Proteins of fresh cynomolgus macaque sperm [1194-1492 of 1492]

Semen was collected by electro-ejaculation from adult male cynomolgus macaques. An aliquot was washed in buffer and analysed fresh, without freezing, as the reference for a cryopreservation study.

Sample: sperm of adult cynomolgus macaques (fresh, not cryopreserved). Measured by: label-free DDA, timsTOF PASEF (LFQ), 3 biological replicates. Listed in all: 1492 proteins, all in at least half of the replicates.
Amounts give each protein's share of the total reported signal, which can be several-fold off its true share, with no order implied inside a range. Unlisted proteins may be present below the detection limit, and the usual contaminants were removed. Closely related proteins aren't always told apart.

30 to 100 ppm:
Alpha-amylase (A0A2K5TT32); Ras-related protein Rab-18(predicted) (A0A2K5UD62); NADH:ubiquinone oxidoreductase subunit B3(predicted) (A0A2K5UEI0); Microtubule-associated protein (A0A2K5UU31); Protein phosphatase methylesterase 1 (A0A2K5UXJ8); ATP-binding cassette sub-family C member 12(predicted) (ABCC12); AMP-binding domain-containing protein (ACSL3); Actin-related protein 2 (ACTR2); Disintegrin and metalloproteinase domain-containing protein 7 (ADAM7); Lactation elevated 1 (Predicted) (Fragment)(predicted) (AFG1L); Apolipoprotein E (APOE); ADP-ribosylation factor 1 (ARF1); UPF0728 protein C10orf53(predicted) (C10orf53); DUF4685 domain-containing protein (C9orf50); Cochlin(predicted) (COCH); Fibronectin type-III domain-containing protein (CRLF3); Kita-kyushu lung cancer antigen 1 homolog (CT83); Cytochrome b5 heme-binding domain-containing protein (CYB5B); ATP-dependent RNA helicase DDX3X(predicted) (DDX3X); DnaJ homolog subfamily B member 6 (DNAJB6).
EF-hand domain-containing protein (EFCAB10); Eukaryotic translation initiation factor 3 subunit B (EIF3B); Eukaryotic translation initiation factor 3 subunit L (EIF3L); Eukaryotic translation initiation factor 6 (EIF6); Lactamase_B domain-containing protein (ETHE1); Myotrophin(predicted) (G7P0W7); Putative Xaa-Pro aminopeptidase 3 isoform 1(predicted) (G7PFM2); Glutamate--cysteine ligase catalytic subunit isoform a(predicted) (GCLC); IQ motif and ubiquitin-like domain-containing protein (IQUB); Letm1 RBD domain-containing protein (LETMD1); UPAR/Ly6 domain-containing protein (LYPD4); MMAA isoform 1(predicted) (MMAA); NAD-capped RNA hydrolase NUDT12 (NUDT12); ADP-ribose pyrophosphatase, mitochondrial (NUDT9); Pitchfork(predicted) (PIFO); 85 kDa calcium-independent phospholipase A2 isoform b(predicted) (PLA2G6); PPM-type phosphatase domain-containing protein (PPM1A); EF-hand domain-containing protein (PRKCSH); Prosaposin (PSAP); RAB7, member RAS oncogene family, isoform CRA_a(predicted) (RAB7A).
Small ribosomal subunit protein eS1 (RPS3A); TPR_REGION domain-containing protein (SGTA); SH3 domain binding glutamate rich protein like 3(predicted) (SH3BGRL3); SH3 domain-containing protein 21 (SH3D21); Solute carrier family 25 member 41(predicted) (SLC25A41); Protein kinase domain-containing protein (STK39); TMEM225 isoform 1(predicted) (TMEM225); TNFAIP2 isoform 1(predicted) (TNFAIP2); UBA_e1_C domain-containing protein (UBA6); Ubiquitin recognition factor in ER associated degradation 1(predicted) (UFD1); Ubiquitin carboxyl-terminal hydrolase (USP4).

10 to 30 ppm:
GSTZ1 isoform 8(predicted) (A0A2K5TJ88); Sorcin(predicted) (A0A2K5TVG3); Complement factor B preproprotein(predicted) (A0A2K5TZY3); RRM domain-containing protein (A0A2K5U1E5); Ubiquitin thioesterase (A0A2K5U6Q4); 6-phosphogluconolactonase (A0A2K5U9Y5); RPGR isoform 3(predicted) (A0A2K5UJE0); NADH dehydrogenase [ubiquinone] 1 alpha subcomplex assembly factor 4(predicted) (A0A2K5URV1); UV excision repair protein RAD23 homolog B(predicted) (A0A2K5UZ06); Aamy domain-containing protein (A0A2K5V118); C10orf67 isoform 2(predicted) (A0A2K5V7U1); Spermatogenesis-associated protein 31D4(predicted) (A0A2K5V9F5); 40S ribosomal protein S4 (A0A2K5VA40); T-complex protein 11 X-linked protein 2(predicted) (A0A2K5VBQ3); ELFV_dehydrog domain-containing protein (A0A2K5VI44); Pyruvate kinase (A0A2K5VNF3); Peptidase_M24 domain-containing protein (A0A2K5W207); Cytochrome c oxidase subunit 7A-related protein, mitochondrial(predicted) (A0A2K5WE63); Presenilin associated rhomboid like(predicted) (A0A2K5WEL1); Nuclear pore associated protein 1 like(predicted) (A0A2K5WJ53); ANK_REP_REGION domain-containing protein (A0A2K5X4U8); AA_TRNA_LIGASE_II_ALA domain-containing protein (AARS); Actin-related protein 10(predicted) (ACTR10); Thioredoxin_16 domain-containing protein (AIMP2); 1,5-anhydro-D-fructose reductase (AKR1E2).
Delta-1-pyrroline-5-carboxylate synthase (ALDH18A1); Amidohydro-rel domain-containing protein (AMDHD2); Ankyrin repeat and MYND domain containing 1(predicted) (ANKMY1); Annexin (ANXA11); Annexin A5 (ANXA5); AP-1 complex subunit gamma (AP1G1); ADP-ribosylation factor-like protein 8B (ARL8B); Aspartoacylase (ASPA); Autophagy-related protein 3 (ATG3); GB1/RHD3-type G domain-containing protein (ATL3); Calcium-transporting ATPase (ATP2B1); Basal body-orientation factor 1 (BBOF1); Biglycan (BGN); Chromosome 7 open reading frame 61(predicted) (C7orf61); CARM1 domain-containing protein (CARM1); Cysteine--tRNA ligase, cytoplasmic (CARS1); Ion_trans domain-containing protein (CATSPER3); Cation channel sperm-associated protein subunit delta (CATSPERD); Cation channel sperm-associated auxiliary subunit gamma (CATSPERG); Protein chibby homolog 2 (CBY2); Coiled-coil domain-containing protein 38 (CCDC38); CCDC58 isoform 1(predicted) (CCDC58); CYCLIN domain-containing protein (CCNY); C4orf22 isoform 1(predicted) (CFAP299); T0112487 isoform 1(predicted) (CFAP92).
Cilia- and flagella-associated protein 99(predicted) (CFAP99); Charged multivesicular body protein 6(predicted) (CHMP6); Cysteine and histidine-rich domain-containing protein 1 (CHORDC1); Secretory carrier-associated membrane protein (CLK2); CMPK2 isoform 4(predicted) (CMPK2); Coatomer subunit beta (COPB1); Coatomer subunit gamma (COPG2); COP9 signalosome complex subunit 3 (COPS3); PCI domain-containing protein (COPS8); Metallophos domain-containing protein (CPPED1); GLTP domain-containing protein (CPTP); Macaca fascicularis brain cDNA clone: QflA-22527, similar to human crystallin, mu (CRYM), mRNA, RefSeq: NM_001888.1 (CRYM); CULLIN_2 domain-containing protein (CUL2); Macaca fascicularis brain cDNA clone: QccE-19348, similar to human aspartyl-tRNA synthetase (DARS), mRNA, RefSeq: NM_001349.2 (DARS); AA_TRNA_LIGASE_II domain-containing protein (DARS2); DAZAP1 isoform 4(predicted) (DAZAP1); DDB1-and CUL4-associated factor 6 isoform a(predicted) (DCAF6); WD_REPEATS_REGION domain-containing protein (DCAF7); Transket_pyr domain-containing protein (DHTKD1); RNB domain-containing protein (DIS3); J domain-containing protein (DNAJB1); J domain-containing protein (DNAJB11); Dipeptidase (DPEP2); EF-hand calcium binding domain 13 (EFCAB13); Eukaryotic translation initiation factor 3 subunit I (EIF3I).
Eukaryotic translation initiation factor 5A (EIF5A2); Enolase 4 (ENO4); Bifunctional aminoacyl-tRNA synthetase(predicted) (EPRS); Epidermal growth factor receptor substrate 15(predicted) (EPS15); eRF1_1 domain-containing protein (ETF1); Lipocln_cytosolic_FA-bd_dom domain-containing protein (FABP12); FAM161A, centrosomal protein(predicted) (FAM161A); Protein FAM47A(predicted) (FAM47A); Family with sequence similarity 49 member B(predicted) (FAM49B); Family with sequence similarity 81 member B (FAM81B); Fibulin-1(predicted) (FBLN1); F-box protein 2(predicted) (FBXO2); NADPH:adrenodoxin oxidoreductase, mitochondrial (FDXR); ALS2CR12 isoform 1(predicted) (FLACC1); COX6C domain-containing protein (G7PCB2); Inositol polyphosphate 1-phosphatase(predicted) (G7PL18); Peptidylprolyl isomerase (G7PXP4); Golgi-associated RAB2 interactor protein 4 (GARIN4); Trifunctional purine biosynthetic protein adenosine-3 (GART); Macaca fascicularis brain cDNA clone: QmoA-11927, similar to human glutamate-cysteine ligase, modifier subunit (GCLM), mRNA, RefSeq: NM_002061.1 (GCLM); Glucosamine--fructose-6-phosphate aminotransferase [isomerizing] 1(predicted) (GFPT1); GMP reductase (GMPR2); Glucosamine-6-phosphate isomerase (GNPDA1); Protein kinase domain-containing protein (GSK3A); Glutathione synthetase (GSS).
DSBA domain-containing protein (GSTK1); Histone H2A.J (H2AJ); UBP-type domain-containing protein (HDAC6); Haloacid dehalogenase like hydrolase domain containing 3(predicted) (HDHD3); Heterogeneous nuclear ribonucleoprotein H(predicted) (HNRNPH1); Heterogeneous nuclear ribonucleoprotein M(predicted) (HNRNPM); Iron-sulfur cluster co-chaperone protein HscB, mitochondrial(predicted) (HSCB); Acetolactate synthase-like protein(predicted) (ILVBL); Importin N-terminal domain-containing protein (IPO5); IQ motif containing F5(predicted) (IQCF5); Testis development protein NYD-SP5(predicted) (IQCH); Lipocln_cytosolic_FA-bd_dom domain-containing protein (LCN12); Lamin-B1 isoform 1(predicted) (LMNB1); Lamin tail domain-containing protein 1 (LMNTD1); LRRNT domain-containing protein (LRRC52); LRRC71 isoform 1(predicted) (LRRC71); LRRIQ3 isoform 1(predicted) (LRRIQ3); Macro domain-containing protein (MACROD2); S-adenosylmethionine synthase isoform type-2 (MAT2A); MCU domain-containing protein (MCU); Coiled-coil domain containing 90A(predicted) (MCUR1); MORN repeat-containing protein 2(predicted) (MORN2); Mitochondrial fission process protein 1 isoform a(predicted) (MTFP1); Metaxin-1 (MTX1); Diphosphomevalonate decarboxylase (MVD).
Myosin-Ie(predicted) (MYO1E); AA_TRNA_LIGASE_II domain-containing protein (NARS2); Protein NDRG1 (Ndrg1); Nfu_N domain-containing protein (NFU1); NACHT domain-containing protein (NLRX1); Nuclear receptor-binding protein (NRBP1); Putative methyltransferase NSUN7 (NSUN7); Peptidase S59 domain-containing protein (NUP98); ODF4 isoform 2(predicted) (ODF4); Oxidoreductase-like domain-containing protein (OXLD1); Polyadenylate-binding protein (PABPC1); Peptidylglycine alpha-amidating monooxygenase(predicted) (PAM); GMP_PDE_delta domain-containing protein (PDE6D); Protein-serine/threonine kinase (PDK1); PDZ domain-containing protein 8(predicted) (PDZD8); Prefoldin subunit 5(predicted) (PFDN5); Cytochrome b5 heme-binding domain-containing protein (PGRMC2); Phosphatidylinositol transfer protein beta isoform(predicted) (PITPNB); Phospholipase A-2-activating protein(predicted) (PLAA); Pyridoxal phosphate homeostasis protein (PLPBP); S1 motif domain-containing protein (PNPT1); WD_REPEATS_REGION domain-containing protein (POC1B); Inorganic pyrophosphatase (PPA1); PPP1R11(predicted) (PPP1R11); PPP2R1B isoform 5(predicted) (PPP2R1B).
Serine/threonine-protein phosphatase (PPP4C); Cyclic nucleotide-binding domain-containing protein (PRKAR1B); Phosphoribosyl pyrophosphate synthetase associated protein 2 (PRPSAP2); Peptidase S1 domain-containing protein (PRSS58); Pyrroline-5-carboxylate reductase 3 (PYCR3); Testis cDNA, clone: QtsA-20817, similar to human dicarbonyl/L-xylulose reductase (DCXR) (Q4R5U3); Ras-related protein Rab-8A (RAB8A); Rap-GAP domain-containing protein (RALGAPB); C2 domain-containing protein (RBM12); RNAse_Pc domain-containing protein (RNASE4); Amino_oxidase domain-containing protein (RNLS); Dolichyl-diphosphooligosaccharide--protein glycosyltransferase subunit 1 (RPN1); RuvB-like helicase (RUVBL2); Protein S100 (S100A8); Protein S100 (S100A9); Serine--tRNA ligase, cytoplasmic (SARS1); Secretory carrier-associated membrane protein (SCAMP1); Secernin 2(predicted) (SCRN2); Selenoprotein V(predicted) (SELENOV); ULP_PROTEASE domain-containing protein (SENP8); Sideroflexin-4(predicted) (SFXN4); MFS domain-containing protein (SLC16A7); Mitochondrial carnitine/acylcarnitine carrier protein (SLC25A20); Superoxide dismutase (SOD3); SUN domain-containing protein (SPAG4).
Spermatogenesis-associated protein 20 (SPATA20); Signal peptidase complex subunit 3 (SPCS3); AAA domain-containing protein (SPG7); Spectrin beta chain (SPTBN1); Protein kinase domain-containing protein (STK33); SUN domain-containing protein (SUN5); Putative deoxyribonuclease TATDN1 isoform a(predicted) (TATDN1); TBATA isoform 2(predicted) (TBATA); TFCD_C domain-containing protein (TBCD); TEX51 isoform 6(predicted) (TEX51); Testis expressed protein 56 (TEX56); zf-Tim10_DDP domain-containing protein (TIMM8A); TLE4 isoform 12(predicted) (TLE4); DUF4149 domain-containing protein (TMEM205); Transmembrane protein 249(predicted) (TMEM249); Cell cycle control protein (TMEM30A); TRIM42 isoform 1(predicted) (TRIM42); Testis-specific gene 13 protein (TSGA13); Elongation factor Tu (TUFM); Ubiquitin-like domain-containing protein (UBFD1); G kinase-anchoring protein 1(predicted) (UBQLN1); Ubiquitin carboxyl-terminal hydrolase (UCHL5); Ubiquinol-cytochrome c reductase complex chaperone CBP3 homolog isoform a(predicted) (UQCC1); Ubiquinol-cytochrome-c reductase complex assembly factor 2(predicted) (UQCC2); Ubiquitin carboxyl-terminal hydrolase (USP5).
SNARE protein Ykt6(predicted) (YKT6).

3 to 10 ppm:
AAA domain-containing protein (A0A2K5U362); WD_REPEATS_REGION domain-containing protein (A0A2K5U9N9); Propionyl-CoA carboxylase beta chain, mitochondrial(predicted) (A0A2K5U9Z3); Glutaminyl-tRNA synthetase(predicted) (A0A2K5V8Z3); WD_REPEATS_REGION domain-containing protein (A0A2K5VDE7); CCDC74B isoform 4(predicted) (A0A2K5VTI5); TPR_REGION domain-containing protein (A0A2K5WNX8); Hydrolase_4 domain-containing protein (ABHD17A); Actin like 10(predicted) (ACTL10); A-kinase anchoring protein 12 (AKAP12); AP complex subunit sigma (AP2S1); Coatomer subunit delta (ARCN1); Asparagine synthetase [glutamine-hydrolyzing] (ASNS); Bardet-Biedl syndrome 2 protein homolog (BBS2); Hcy-binding domain-containing protein (BHMT); BPI1 domain-containing protein (BPIFB1); Calcium-binding and spermatid-specific protein 1 (CABS1); Cilia- and flagella-associated protein 221(predicted) (CFAP221); Creatine kinase B-type(predicted) (CKB); Cyclic nucleotide-binding domain-containing protein (CNBD1); Casein kinase I isoform gamma-1 (CSNK1G1); RIKEN cDNA 0610037L13 gene(predicted) (CZIB); WH1 domain-containing protein (ENAH); Folate_rec domain-containing protein (FOLR1).
Macaca fascicularis brain cDNA clone: QflA-21511, similar to human NFKB inhibitor interacting Ras-like protein 2 (NKIRAS2), mRNA, RefSeq: NM_017595.4 (G7PUT9); Heme-binding protein 2(predicted) (HEBP2); Protein kinase AMP-activated non-catalytic subunit gamma 1(predicted) (I7GNX4); Macaca fascicularis brain cDNA clone: QtrA-16994, similar to human DnaJ (Hsp40) homolog, subfamily A, member 2 (DNAJA2), mRNA, RefSeq: NM_005880.2 (I7GPI6); Isopentenyl-diphosphate Delta-isomerase 1 (IDI1); Galectin (LGALSL); Alpha-mannosidase (MAN2A2); Alpha-mannosidase (MAN2B2); Malonyl-CoA decarboxylase(predicted) (MLYCD); NIPSNAP domain-containing protein (NIPSNAP2); AIRC domain-containing protein (PAICS); Phosphoglucomutase-2(predicted) (PGM2); Phosphorylase b kinase regulatory subunit (PHKA2); WD_REPEATS_REGION domain-containing protein (POC1A); Centrosomal protein POC5 (POC5); E3 ubiquitin-protein ligase RNF123(predicted) (RNF123); vesicle-trafficking protein SEC22b(predicted) (SEC22B); SLC25A35 isoform 2(predicted) (SLC25A35); UDENN FLCN/SMCR8-type domain-containing protein (SMCR8); STIP1 homology and U-box containing protein 1(predicted) (STUB1); SUN domain-containing protein 3 (SUN3); Mitochondrial transcription factor A(predicted) (TFAM); X-ray radiation resistance-associated protein 1 (XRRA1).